# Clostridioides difficile CD630_18920 (Methyltransferase, type 11 family) [Q187K3]

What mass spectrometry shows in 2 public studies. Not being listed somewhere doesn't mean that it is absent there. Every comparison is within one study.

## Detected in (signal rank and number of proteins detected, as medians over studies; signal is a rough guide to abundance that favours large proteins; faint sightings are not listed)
  cultured cells (Clostridioides difficile with Agathobacter rectalis); #660 of 1700 (1 study)
  cultured cells; #720 of 1700 (2 studies, 480 to 950)

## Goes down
  co-culture with Agathobacter rectalis vs mono-culture, in Clostridioides difficile 630 grown anaerobically in mGAM medium: 1.7× (n=4)